**Alanine (entries 1 to 245 of 736)**

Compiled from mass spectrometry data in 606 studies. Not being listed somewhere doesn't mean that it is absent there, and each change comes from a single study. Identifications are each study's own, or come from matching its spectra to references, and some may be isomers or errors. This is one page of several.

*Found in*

- blood plasma (Homo sapiens)	63 studies
- liver (Mus musculus)	35 studies
- blood serum (Mus musculus)	35 studies
- blood serum (Homo sapiens)	33 studies
- blood plasma (Mus musculus)	22 studies
- urine (Homo sapiens)	16 studies
- heart (Mus musculus)	16 studies
- feces (Homo sapiens)	12 studies
- feces (Mus musculus)	11 studies
- skeletal muscle (Mus musculus)	9 studies
- kidney (Mus musculus)	9 studies
- cecal contents (Mus musculus)	9 studies
- cultured cells (Escherichia coli)	8 studies
- gastrocnemius muscle (Mus musculus)	8 studies
- cerebrospinal fluid (Homo sapiens)	7 studies
- K562 cells (Homo sapiens)	7 studies
- lung (Mus musculus)	7 studies
- bone marrow-derived macrophages (Mus musculus)	7 studies
- liver (Rattus norvegicus)	7 studies
- cultured cells (Saccharomyces cerevisiae)	7 studies
- liver (Homo sapiens)	6 studies
- cerebrospinal fluid (Mus musculus)	6 studies
- hippocampus (Mus musculus)	6 studies
- blood plasma (Rattus norvegicus)	6 studies
- MCF-7 cells (Homo sapiens)	5 studies
- MDA-MB-231 cells (Homo sapiens)	5 studies
- brain (Mus musculus)	5 studies
- urine (Mus musculus)	5 studies
- left ventricle (Homo sapiens)	4 studies
- red blood cells (Homo sapiens)	4 studies
- heart (Rattus norvegicus)	4 studies
- feces (microbial community with Homo sapiens)	4 studies
- skeletal muscle (Bos taurus)	3 studies
- whole body (Drosophila melanogaster)	3 studies
- saliva (Homo sapiens)	3 studies
- HEK293T cells (Homo sapiens)	3 studies
- leaf (Lactuca sativa)	3 studies
- retina (Mus musculus)	3 studies
- quadriceps muscle (Mus musculus)	3 studies
- spleen (Mus musculus)	3 studies
- cecum (Mus musculus)	3 studies
- cortex (Mus musculus)	3 studies
- blood serum (Rattus norvegicus)	3 studies
- cultured cells (Streptococcus mutans)	3 studies
- leaf (Zea mays)	3 studies
- shoot (Arabidopsis thaliana)	2 studies
- leaf (Arabidopsis thaliana)	2 studies
- root (Arabidopsis thaliana)	2 studies
- L1 larva (Caenorhabditis elegans)	2 studies
- larva (Danio rerio)	2 studies
- liver (Danio rerio)	2 studies
- head (Drosophila melanogaster)	2 studies
- cultured cells (Fusobacterium nucleatum)	2 studies
- breast cancer cell lines (Homo sapiens)	2 studies
- kidney cancer cell lines (Homo sapiens)	2 studies
- liver cancer cell lines (Homo sapiens)	2 studies
- prostate cancer cell lines (Homo sapiens)	2 studies
- MDA-MB-468 cells (Homo sapiens)	2 studies
- glioma cells (Homo sapiens)	2 studies
- vitreous humor (Homo sapiens)	2 studies
- skeletal muscle (Homo sapiens)	2 studies
- PC-3 cells (Homo sapiens)	2 studies
- multiple myeloma cells (Homo sapiens)	2 studies
- HT-1080 cells (Homo sapiens)	2 studies
- xenograft tumor (Homo sapiens with Mus musculus)	2 studies
- blood (Homo sapiens)	2 studies
- right ventricle (Homo sapiens)	2 studies
- cerebellum (Homo sapiens)	2 studies
- HEK293 cells (Homo sapiens)	2 studies
- embryo (Hordeum vulgare)	2 studies
- cecal contents (Mesocricetus auratus)	2 studies
- bone marrow (Mus musculus)	2 studies
- soleus muscle (Mus musculus)	2 studies
- blood (Mus musculus)	2 studies
- small intestine contents (Mus musculus)	2 studies
- heart ventricle (Mus musculus)	2 studies
- brown adipose tissue (Mus musculus)	2 studies
- CD4+ T cells (Mus musculus)	2 studies
- macrophages (Mus musculus)	2 studies
- red blood cells (Mus musculus)	2 studies
- cerebral cortex (Mus musculus)	2 studies
- CD8+ T cells (Mus musculus)	2 studies
- colon contents (Mus musculus)	2 studies
- frontal cortex (Mus musculus)	2 studies
- leaf (Oryza sativa)	2 studies
- infected red blood cells (Plasmodium falciparum with Homo sapiens)	2 studies
- hippocampus (Rattus norvegicus)	2 studies
- right ventricle (Rattus norvegicus)	2 studies
- cultured cells (Salmonella enterica)	2 studies
- feces (microbial community with Mus musculus)	2 studies
- sea ice (microbial community)	2 studies
- seawater (microbial community)	2 studies
- cultured cells (Acinetobacter johnsonii)	1 study
- cultured cells (Acinetobacter radioresistens)	1 study
- eggs (Aedes albopictus)	1 study
- edible part (Allium cepa)	1 study
- edible part (Allium sativum)	1 study
- bulb (Allium sativum)	1 study
- mature leaf (Amaranthus caudatus)	1 study
- root (Amaranthus caudatus)	1 study
- young leaf (Amaranthus caudatus)	1 study
- whole body (Apis mellifera)	1 study
- gut (Apis mellifera)	1 study
- brain (Apis mellifera)	1 study
- seedling (Arabidopsis thaliana)	1 study
- seedling shoots (Arabidopsis thaliana)	1 study
- inflorescence (Arabidopsis thaliana)	1 study
- cultured cells (Auxenochlorella protothecoides)	1 study
- cultured cells (Bacillus subtilis)	1 study
- cultured cells (Beauveria bassiana)	1 study
- edible part (Beta vulgaris)	1 study
- blood serum (Bos indicus)	1 study
- blood serum (Bos taurus)	1 study
- blood plasma (Bos taurus)	1 study
- uterine fluid (Bos taurus)	1 study
- hypocotyl explant (Brassica napus)	1 study
- root (Brassica napus with Plasmodiophora brassicae)	1 study
- seedling (Brassica napus with Plasmodiophora brassicae)	1 study
- cultured cells (Breviolum minutum)	1 study
- whole animal (Caenorhabditis elegans)	1 study
- duodenum (Canis lupus familiaris)	1 study
- ileum (Canis lupus familiaris)	1 study
- colon (Canis lupus familiaris)	1 study
- rectum (Canis lupus familiaris)	1 study
- biceps femoris muscle (Canis lupus familiaris)	1 study
- long digital extensor muscle (Canis lupus familiaris)	1 study
- MDCK cells (Canis lupus familiaris)	1 study
- blood plasma (Canis lupus familiaris)	1 study
- feces (Canis lupus familiaris)	1 study
- edible part (Capsicum annuum)	1 study
- whole larvae (Centroptilum triangulifer)	1 study
- cultured cells (Chlamydomonas reinhardtii)	1 study
- embryo (Danio rerio)	1 study
- brain (Danio rerio)	1 study
- eye (Danio rerio)	1 study
- fin (Danio rerio)	1 study
- heart (Danio rerio)	1 study
- intestine (Danio rerio)	1 study
- muscle (Danio rerio)	1 study
- blood serum (Danio rerio)	1 study
- edible part (Daucus carota)	1 study
- larva (Drosophila melanogaster)	1 study
- whole body (Drosophila pseudoobscura)	1 study
- whole body (Drosophila sechellia)	1 study
- whole body (Drosophila simulans)	1 study
- larva (Duponchelia fovealis)	1 study
- larva (Duponchelia fovealis with Beauveria bassiana)	1 study
- cultured cells (Eggerthella lenta)	1 study
- fruit (Eriobotrya japonica)	1 study
- feces (Felis catus)	1 study
- edible part (Fragaria x ananassa)	1 study
- fruit (Fragaria x ananassa)	1 study
- cultured cells (Fragilariopsis cylindrus)	1 study
- edible part (Glycine max)	1 study
- cultured cells (Haemophilus influenzae)	1 study
- latex (Hevea brasiliensis)	1 study
- autonomic ganglia cancer cell lines (Homo sapiens)	1 study
- biliary tract cancer cell lines (Homo sapiens)	1 study
- bone cancer cell lines (Homo sapiens)	1 study
- central nervous system cancer cell lines (Homo sapiens)	1 study
- endometrium cancer cell lines (Homo sapiens)	1 study
- haematopoietic and lymphoid cancer cell lines (Homo sapiens)	1 study
- large intestine cancer cell lines (Homo sapiens)	1 study
- lung cancer cell lines (Homo sapiens)	1 study
- esophagus cancer cell lines (Homo sapiens)	1 study
- ovary cancer cell lines (Homo sapiens)	1 study
- pancreas cancer cell lines (Homo sapiens)	1 study
- pleura cancer cell lines (Homo sapiens)	1 study
- salivary gland cancer cell lines (Homo sapiens)	1 study
- skin cancer cell lines (Homo sapiens)	1 study
- soft tissue cancer cell lines (Homo sapiens)	1 study
- stomach cancer cell lines (Homo sapiens)	1 study
- thyroid cancer cells (Homo sapiens)	1 study
- upper aerodigestive tract cancer cell lines (Homo sapiens)	1 study
- urinary tract cancer cells (Homo sapiens)	1 study
- pancreas (Homo sapiens)	1 study
- scalp (Homo sapiens)	1 study
- armpit skin surface (Homo sapiens)	1 study
- prostate (Homo sapiens)	1 study
- bone marrow plasma (Homo sapiens)	1 study
- lung fibroblasts (Homo sapiens)	1 study
- HepG2 cells (Homo sapiens)	1 study
- AML cell lines (Homo sapiens)	1 study
- B-cell ALL cell lines (Homo sapiens)	1 study
- B-cell lymphoma cell lines (Homo sapiens)	1 study
- CML cell lines (Homo sapiens)	1 study
- Ewing sarcoma cell lines (Homo sapiens)	1 study
- T-cell ALL cell lines (Homo sapiens)	1 study
- T-cell lymphoma cell lines (Homo sapiens)	1 study
- bile duct cancer cell lines (Homo sapiens)	1 study
- chondrosarcoma cell lines (Homo sapiens)	1 study
- colorectal cancer cell lines (Homo sapiens)	1 study
- endometrial cancer cell lines (Homo sapiens)	1 study
- esophageal cancer cell lines (Homo sapiens)	1 study
- other leukemia cell lines (Homo sapiens)	1 study
- NSCLC cell lines (Homo sapiens)	1 study
- small cell lung cancer cells (Homo sapiens)	1 study
- diffuse large B-cell lymphoma cell lines (Homo sapiens)	1 study
- Hodgkin lymphoma cell lines (Homo sapiens)	1 study
- medulloblastoma cell lines (Homo sapiens)	1 study
- melanoma cell lines (Homo sapiens)	1 study
- mesothelioma cell lines (Homo sapiens)	1 study
- neuroblastoma cell lines (Homo sapiens)	1 study
- osteosarcoma cell lines (Homo sapiens)	1 study
- ovarian cancer cell lines (Homo sapiens)	1 study
- pancreatic cancer cell lines (Homo sapiens)	1 study
- skin fibroblasts (Homo sapiens)	1 study
- foreskin (Homo sapiens)	1 study
- breast milk (Homo sapiens)	1 study
- HTR-8/SVneo cells (Homo sapiens)	1 study
- blood serum (Homo sapiens with Plasmodium falciparum)	1 study
- feces (Homo sapiens with microbial community)	1 study
- fibroblasts (Homo sapiens)	1 study
- platelets (Homo sapiens)	1 study
- OVCAR-8 cells (Homo sapiens)	1 study
- NCI/ADR-RES cells (Homo sapiens)	1 study
- jejunum lumen (Homo sapiens)	1 study
- 8988T cells (Homo sapiens)	1 study
- melanoma xenograft tumor (Homo sapiens with Mus musculus)	1 study
- blood platelets (Homo sapiens)	1 study
- pluripotent stem cells (Homo sapiens)	1 study
- CAR T cells (Homo sapiens)	1 study
- induced neurons (Homo sapiens)	1 study
- HK-2 cells (Homo sapiens)	1 study
- 786-O cells (Homo sapiens)	1 study
- 786-M1A cells (Homo sapiens)	1 study
- 786-M2A cells (Homo sapiens)	1 study
- HOG cells (Homo sapiens)	1 study
- brain organoids (Homo sapiens)	1 study
- midbrain organoids (Homo sapiens)	1 study
- intestinal lumen (Homo sapiens)	1 study
- stool (Homo sapiens)	1 study
- neutrophils (Homo sapiens)	1 study
- thyroid (Homo sapiens)	1 study
- hPSC-derived Schwann cells (Homo sapiens)	1 study
- fallopian tube epithelial cells (Homo sapiens)	1 study
- ovarian cancer cells (Homo sapiens)	1 study
- BIN-67 cells (Homo sapiens)	1 study
- UOK262 cells (Homo sapiens)	1 study
- A375 cells (Homo sapiens)	1 study
- A549 cells (Homo sapiens)	1 study
- A549 cells (Homo sapiens with Rickettsia parkeri)	1 study
- kidney perfusate (Homo sapiens)	1 study
- amniotic fluid (Homo sapiens)	1 study
- inferior temporal gyrus (Homo sapiens)	1 study